== DG 18:2_20:5 ==

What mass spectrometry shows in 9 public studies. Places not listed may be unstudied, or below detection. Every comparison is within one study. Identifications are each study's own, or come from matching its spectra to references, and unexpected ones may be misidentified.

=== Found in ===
* liver (Mus musculus); 4 studies
* blood plasma (Homo sapiens); 2 studies
* blood plasma (Mus musculus); 2 studies
* adrenal gland (Mus musculus); 1 study
* brown adipose tissue (Mus musculus); 1 study
* feces (Mus musculus); 1 study
* small intestine (Mus musculus); 1 study
* white adipose tissue (Mus musculus); 1 study
* liver tumor (Mus musculus); 1 study
* brain (Mus musculus); 1 study
* white adipose tissue (Myotis lucifugus); 1 study

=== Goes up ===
* Fads2 knockout vs wild type [liver of 8-10 week old male C57BL/6J mice]: 2.1× (n=3)

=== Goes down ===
* high-fat diet for 10 weeks vs chow diet, both in adult mice [blood plasma of male C57BL/6 mice]: 8.1× (n=10)
* chronic 10% CCl4 vs olive oil control [liver of adult male mice]: 2.4× (n=6)